## POU-specific domain-containing protein (NPDC1) in Gallus gallus

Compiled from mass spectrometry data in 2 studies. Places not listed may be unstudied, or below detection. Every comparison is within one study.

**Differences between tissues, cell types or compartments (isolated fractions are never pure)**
- migrasomes (collagen) vs cell body, in Gallus gallus embryo cells: 1.9x higher (n=3)
- migrasomes (trypsin) vs cell body, in Gallus gallus embryo cells: 1.7x higher (n=2)

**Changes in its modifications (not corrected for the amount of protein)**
- S234 phosphorylation (A0A3Q2U7M3): cold storage at 16 °C for 1 day vs fresh, in chicken embryos (blastoderm): 1.4x higher (n=3)
- S234 phosphorylation (A0A3Q2U7M3): diapause (cold storage at 16 °C for about a week) vs fresh, in chicken embryos (blastoderm): 1.5x higher (n=3)
- S234 phosphorylation (A0A3Q2U7M3): 4 h incubation at 37.8 °C vs diapause, in chicken embryos (blastoderm): 1.4x lower (n=3)